# trpG – Anthranilate synthase, component II, Pseudomonas putida [Q88QR8]

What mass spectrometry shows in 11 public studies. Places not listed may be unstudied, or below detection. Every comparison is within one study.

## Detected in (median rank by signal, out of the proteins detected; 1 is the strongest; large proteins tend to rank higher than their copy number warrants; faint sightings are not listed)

  cultured cells — rank 800 of 1900 (10 studies, middle half 760 to 910)

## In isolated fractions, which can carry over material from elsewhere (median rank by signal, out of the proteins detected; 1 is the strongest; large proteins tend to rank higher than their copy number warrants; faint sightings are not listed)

  cultured cells, membranes — rank 680 of 2400 (1 study)

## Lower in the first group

  membrane-enriched fraction of cultured Pseudomonas putida BIRD-1 ΔaepXVW mutant cells | 2-aminoethylphosphonate as sole phosphorus source vs low phosphate | 2.4-fold (n=3)
  Pseudomonas putida KT2440 wild-type strain cultures | acetate vs glucose as carbon source | 4.3-fold (n=3)
  genome-reduced Pseudomonas putida KT2440 SEM1.4 cells grown on acetate minimal medium | acetate-evolved clone vs parental strain, both grown in 100 mM acetate | 2.2-fold (n=4)
  genome-reduced Pseudomonas putida KT2440 SEM1.4 cells grown on acetate minimal medium | gacA E197K and fabB L77P double mutant vs parental strain, both grown in 100 mM acetate | 1.9-fold (n=4)